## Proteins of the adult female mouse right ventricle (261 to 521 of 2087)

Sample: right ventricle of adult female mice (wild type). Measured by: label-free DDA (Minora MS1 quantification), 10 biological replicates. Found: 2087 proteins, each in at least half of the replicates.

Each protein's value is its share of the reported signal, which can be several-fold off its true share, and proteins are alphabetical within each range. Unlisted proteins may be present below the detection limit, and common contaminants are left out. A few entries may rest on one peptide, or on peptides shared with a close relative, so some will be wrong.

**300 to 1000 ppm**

| gene | name |
| --- | --- |
| Atp5f1e | ATP synthase F(1) complex subunit epsilon, mitochondrial |
| C1qbp | Complement component 1 Q subcomponent-binding protein, mitochondrial |
| Calm1 | Calmodulin-1 |
| Cavin1 | Caveolae-associated protein 1 |
| Ces1c | Carboxylesterase 1C |
| Dpysl2 | Dihydropyrimidinase-related protein 2 |
| Ephx2 | Bifunctional epoxide hydrolase 2 |
| Fth1 | Ferritin heavy chain |
| Gstm2 | Glutathione S-transferase Mu 2 |
| Hnrnpa2b1 | Heterogeneous nuclear ribonucleoproteins A2/B1 |
| Hspb6 | Heat shock protein beta-6 |
| Jup | Junction plakoglobin |
| Ndufb5 | NADH dehydrogenase [ubiquinone] 1 beta subcomplex subunit 5, mitochondrial |
| Nid1 | Nidogen-1 |
| Oat | Ornithine aminotransferase, mitochondrial |
| Phb1 | Prohibitin 1 |
| Pkp2 | Plakophilin-2 |
| Pzp | Pregnancy zone protein |
| Slc25a11 | Mitochondrial 2-oxoglutarate/malate carrier protein |
| Slc25a13 | Electrogenic aspartate/glutamate antiporter SLC25A13, mitochondrial |
| Sptb | Spectrin beta chain |
| Tpm3-rs7 | Tropomyosin 3, related sequence 7 |
| Uqcrq | Cytochrome b-c1 complex subunit 8 |

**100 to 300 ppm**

| gene | protein |
| --- | --- |
| A1bg | Alpha-1B-glycoprotein |
| Abcb8 | Mitochondrial potassium channel ATP-binding subunit |
| Ablim1 | Actin-binding LIM protein 1 |
| Acad12 | Acyl-Coenzyme A dehydrogenase family, member 12 |
| Acad9 | Complex I assembly factor ACAD9, mitochondrial |
| Actn1 | Alpha actinin 1a |
| Actn4 | Alpha-actinin-4 |
| Acyp2 | Acylphosphatase-2 |
| Adprhl1 | [Protein ADP-ribosylarginine] hydrolase-like protein 1 |
| Afg3l2 | Mitochondrial inner membrane m-AAA protease component AFG3L2 |
| Agl | Amylo-1,6-glucosidase, 4-alpha-glucanotransferase |
| Ahsg | Alpha-2-HS-glycoprotein |
| Ak2 | Adenylate kinase 2, mitochondrial |
| Ak3 | GTP:AMP phosphotransferase AK3, mitochondrial |
| Ank1 | Ank1 protein |
| Anxa3 | Annexin A3 |
| Apoa4 | Apolipoprotein A-IV |
| Apoe | Apolipoprotein E |
| Apoo | MICOS complex subunit Mic26 |
| Apool | MICOS complex subunit Mic27 |
| Arhgdia | Rho GDP-dissociation inhibitor 1 |
| Art3 | Ecto-ADP-ribosyltransferase 3 |
| Atad3a | ATPase family AAA domain-containing protein 3A |
| Atp1b1 | Sodium/potassium-transporting ATPase subunit beta-1 |
| Atp5mj | ATP synthase F(0) complex subunit j, mitochondrial |
| Auh | Methylglutaconyl-CoA hydratase, mitochondrial |
| Bag3 | BAG family molecular chaperone regulator 3 |
| Bcat2 | Branched-chain-amino-acid aminotransferase, mitochondrial |
| Bckdha | 2-oxoisovalerate dehydrogenase subunit alpha, mitochondrial |
| Bdh1 | D-beta-hydroxybutyrate dehydrogenase, mitochondrial |
| Blvrb | Flavin reductase (NADPH) |
| Bpgm | Bisphosphoglycerate mutase |
| Bsg | Basigin |
| Ca1 | Carbonic anhydrase 1 |
| Calr | Calreticulin |
| Canx | Calnexin |
| Cat | Catalase |
| Cav1 | Caveolin-1 |
| Cavin2 | Caveolae-associated protein 2 |
| Cbr4 | 3-oxoacyl-[acyl-carrier-protein] reductase |
| Cd36 | Platelet glycoprotein 4 |
| Cdh13 | Cadherin-13 |
| Cdh2 | Cadherin-2 |
| Cfh | Complement factor H |
| Cfl1 | Cofilin-1 |
| Cfl2 | Cofilin-2 |
| Clic4 | Chloride intracellular channel protein 4 |
| Cltc | Clathrin heavy chain |
| Clybl | Citramalyl-CoA lyase, mitochondrial |
| Col6a1 | Collagen alpha-1(VI) chain |
| Coq10a | Coenzyme Q10A |
| Coq8a | Atypical kinase COQ8A, mitochondrial |
| Crip2 | Cysteine-rich protein 2 |
| Ctnna1 | Catenin alpha-1 |
| Ctsd | Cathepsin D |
| Dbi | Acyl-CoA-binding protein |
| Ddt | D-dopachrome decarboxylase |
| Dhrs4 | Dehydrogenase/reductase SDR family member 4 |
| Dmd | Dystrophin |
| Dync1h1 | Cytoplasmic dynein 1 heavy chain 1 |
| Eci2 | Enoyl-CoA delta isomerase 2 |
| Ehd1 | EH domain-containing protein 1 |
| Ehd2 | EH domain-containing protein 2 |
| Fabp5 | Fatty acid-binding protein 5 |
| Fbn1 | Fibrillin-1 |
| Fdx1 | Adrenodoxin, mitochondrial |
| Ftl1 | Ferritin |
| Fus | RNA-binding protein FUS |
| Gc | Vitamin D-binding protein |
| Gda | Guanine deaminase |
| Gdi2 | Rab GDP dissociation inhibitor beta |
| Glud1 | Glutamate dehydrogenase 1, mitochondrial |
| Gsn | Gelsolin |
| Gstk1 | Glutathione S-transferase kappa 1 |
| Gstp1 | Glutathione S-transferase P 1 |
| H2ac13 | Histone H2A type 1-I |
| Hibadh | 3-hydroxyisobutyrate dehydrogenase, mitochondrial |
| Hint1 | Adenosine 5'-monophosphoramidase HINT1 |
| Hk1 | Hexokinase-1 |
| Hnrnph1 | Heterogeneous nuclear ribonucleoprotein H |
| Hnrnpk | Heterogeneous nuclear ribonucleoprotein K |
| Hsd17b10 | 3-hydroxyacyl-CoA dehydrogenase type-2 |
| Hsd17b8 | (3R)-3-hydroxyacyl-CoA dehydrogenase |
| Hsdl2 | Hydroxysteroid dehydrogenase-like protein 2 |
| Hsp90b1 | Endoplasmin |
| Hspa4 | Heat shock 70 kDa protein 4 |
| Hspb1 | Heat shock protein beta-1 |
| Iars2 | Isoleucine--tRNA ligase, mitochondrial |
| Ighm | Ig mu chain C region |
| Isyna1 | Inositol-3-phosphate synthase 1 |
| Kng1 | Kininogen-1 |
| Lamb2 | Laminin subunit beta-2 |
| Lap3 | Cytosol aminopeptidase |
| Letm1 | Mitochondrial proton/calcium exchanger protein |
| Macrod1 | ADP-ribose glycohydrolase MACROD1 |
| Mccc1 | Methylcrotonoyl-CoA carboxylase subunit alpha, mitochondrial |
| Mccc2 | Methylcrotonoyl-CoA carboxylase beta chain, mitochondrial |
| Micos10 | MICOS complex subunit Mic10 |
| Mlycd | Malonyl-CoA decarboxylase, mitochondrial |
| Mmut | Methylmalonyl-CoA mutase, mitochondrial |
| Mrpl23 | 39S ribosomal protein L23, mitochondrial |
| Msn | Moesin |
| Mtx2 | Metaxin-2 |
| Mug1 | Murinoglobulin-1 |
| Myh10 | Myosin-10 |
| Myh11 | Myosin-11 |
| Myh13 | Myosin, heavy polypeptide 13, skeletal muscle |
| Myh7 | Myosin-7 |
| Myl12a | Myosin, light chain 12A, regulatory, non-sarcomeric |
| Myl6 | Myosin light polypeptide 6 |
| Myl7 | Myosin regulatory light chain 2, atrial isoform |
| Nampt | Nicotinamide phosphoribosyltransferase |
| Ndrg2 | Protein NDRG2 |
| Ndufb1 | NADH dehydrogenase [ubiquinone] 1 beta subcomplex subunit 1 |
| Ndufb6 | NADH dehydrogenase [ubiquinone] 1 beta subcomplex subunit 6 |
| Ndufv3 | NADH dehydrogenase [ubiquinone] flavoprotein 3, mitochondrial |
| Nppa | Natriuretic peptides A |
| Nt5c3a | Cytosolic 5'-nucleotidase 3A |
| Ogdhl | Oxoglutarate dehydrogenase-like |
| P4hb | Protein disulfide-isomerase |
| Pccb | Propionyl-CoA carboxylase beta chain, mitochondrial |
| Pdia3 | Protein disulfide-isomerase A3 |
| Pdk2 | [Pyruvate dehydrogenase (acetyl-transferring)] kinase isozyme 2, mitochondrial |
| Pebp1 | Phosphatidylethanolamine-binding protein 1 |
| Pfn1 | Profilin-1 |
| Pgam1 | Phosphoglycerate mutase 1 |
| Ppa2 | Inorganic pyrophosphatase 2, mitochondrial |
| Ppib | Peptidyl-prolyl cis-trans isomerase B |
| Ppp2r1a | Serine/threonine-protein phosphatase 2A 65 kDa regulatory subunit A alpha isoform |
| Rad23a | UV excision repair protein RAD23 homolog A |
| Rdx | Radixin |
| Reep5 | Receptor expression-enhancing protein |
| Rnh1 | Ribonuclease inhibitor |
| Rplp2 | Large ribosomal subunit protein P2 |
| Rps12 | 40S ribosomal protein S12 |
| Rps8 | Small ribosomal subunit protein eS8 |
| S100a6 | Protein S100-A6 |
| Samm50 | Sorting and assembly machinery component 50 homolog |
| Sar1b | Small COPII coat GTPase SAR1B |
| Serpina1c | Alpha-1-antitrypsin 1-3 |
| Serpinb6a | Serine (or cysteine) peptidase inhibitor, clade B, member 6a |
| Serpinc1 | Antithrombin-III |
| Serpinh1 | Serpin H1 |
| Slc25a5 | ADP/ATP translocase 2 |
| Slc4a1 | Band 3 anion transport protein |
| Smyd1 | Histone-lysine N-methyltransferase Smyd1 |
| Sorbs1 | Sorbin and SH3 domain-containing protein 1 |
| Sorbs2 | Sorbin and SH3 domain-containing protein 2 |
| Stip1 | Stress-induced-phosphoprotein 1 |
| Suclg2 | Succinate--CoA ligase [GDP-forming] subunit beta, mitochondrial |
| Syncrip | Heterogeneous nuclear ribonucleoprotein Q |
| Synpo | Synaptopodin |
| Tagln | Transgelin |
| Tgm2 | Protein-glutamine gamma-glutamyltransferase 2 |
| Tmod1 | Tropomodulin-1 |
| Tpm4 | Tropomyosin alpha-4 chain |
| Trap1 | Heat shock protein 75 kDa, mitochondrial |
| Ttr | Transthyretin |
| Tuba1a | Tubulin alpha-1A chain |
| Tuba8 | Tubulin alpha-8 chain |
| Txlnb | Beta-taxilin |
| Txn | Thioredoxin |
| Txnl1 | Thioredoxin-like protein 1 |
| Uba1 | Ubiquitin-like modifier-activating enzyme 1 |
| Ugp2 | UTP--glucose-1-phosphate uridylyltransferase |
| Vwa8 | von Willebrand factor A domain-containing protein 8 |
| Ywhag | 14-3-3 protein gamma |
| Ywhaz | 14-3-3 protein zeta/delta |

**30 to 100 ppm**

| gene | protein name |
| --- | --- |
| Acadsb | Short/branched chain specific acyl-CoA dehydrogenase, mitochondrial |
| Adhfe1 | Hydroxyacid-oxoacid transhydrogenase, mitochondrial |
| Apoa2 | Apolipoprotein A-II |
| Bckdhb | 2-oxoisovalerate dehydrogenase subunit beta, mitochondrial |
| Bcl2l13 | Bcl-2-like protein 13 |
| Capzb | F-actin-capping protein subunit beta |
| Cbr1 | Carbonyl reductase [NADPH] 1 |
| Ckb | Creatine kinase B-type |
| Col4a2 | Collagen alpha-2(IV) chain |
| Cp | Ceruloplasmin |
| Cul3 | Cullin-3 |
| Eef1d | Elongation factor 1-delta |
| Fam162a | Protein FAM162A |
| Gja1 | Gap junction alpha-1 protein |
| Gm11361 |  |
| Grpel1 | GrpE protein homolog 1, mitochondrial |
| Gsto1 | Glutathione S-transferase omega-1 |
| H1-0 | Histone H1.0 |
| H1-3 | Histone H1.3 |
| Hbb-b2 | Hemoglobin subunit beta-2 |
| Hint2 | Adenosine 5'-monophosphoramidase HINT2 |
| Hist2h3c1 | Histone H3.2 |
| Hnrnpa3 | Heterogeneous nuclear ribonucleoprotein A3 |
| Hrg | Histidine-rich glycoprotein |
| Hspb7 | Heat shock protein beta-7 |
| Idh1 | Isocitrate dehydrogenase [NADP] cytoplasmic |
| Ilk | Scaffold protein ILK |
| Lgals1 | Galectin-1 |
| Lum | Lumican |
| Map4 | Microtubule-associated protein 4 |
| Mpc2 | Mitochondrial pyruvate carrier 2 |
| Mrps36 | 28S ribosomal protein S36, mitochondrial |
| mt-Co3 | Cytochrome c oxidase subunit 3 |
| Mtfr1l | Mitochondrial fission regulator 1-like |
| Mylk3 | Myosin light chain kinase 3 |
| Nit2 | Omega-amidase NIT2 |
| Pacsin2 | Protein kinase C and casein kinase substrate in neurons protein 2 |
| Pcbp1 | Poly(rC)-binding protein 1 |
| Pdlim1 | PDZ and LIM domain protein 1 |
| Plg | Plasminogen |
| Plin3 | Perilipin-3 |
| Pmpcb | Mitochondrial-processing peptidase subunit beta |
| Ppa1 | Inorganic pyrophosphatase |
| Ppp1cb | Serine/threonine-protein phosphatase PP1-beta catalytic subunit |
| Psma5 | Proteasome subunit alpha type-5 |
| Psma7 | Proteasome subunit alpha type-7 |
| Psmc5 | 26S proteasome regulatory subunit 8 |
| Psmd2 | 26S proteasome non-ATPase regulatory subunit 2 |
| Qdpr | Dihydropteridine reductase |
| Rab1a | Ras-related protein Rab-1A |
| Rmdn1 | Regulator of microtubule dynamics protein 1 |
| Rpl14 | Large ribosomal subunit protein eL14 |
| Rplp0 | Large ribosomal subunit protein uL10 |
| Rps28 | Small ribosomal subunit protein eS28 |
| Rps4x | Small ribosomal subunit protein eS4 |
| Scp2 | Sterol carrier protein 2 |
| Sdhc | Succinate dehydrogenase cytochrome b560 subunit, mitochondrial |
| Sirt5 | NAD-dependent protein deacylase sirtuin-5, mitochondrial |
| Slc16a1 | Monocarboxylate transporter 1 |
| Slc25a20 | Mitochondrial carnitine/acylcarnitine carrier protein |
| Spr | Sepiapterin reductase |
| St13 | Hsc70-interacting protein |
| Taldo1 | Transaldolase |
| Thbs1 | Thrombospondin-1 |
| Tpt1 | Translationally-controlled tumor protein |
| Tubb2a | Tubulin beta-2A chain |
| Ube2n | Ubiquitin-conjugating enzyme E2 N |
| Unc45b | Protein unc-45 homolog B |
| Vdac3 | Voltage-dependent anion-selective channel protein 3 |
| Ywhab | 14-3-3 protein beta/alpha |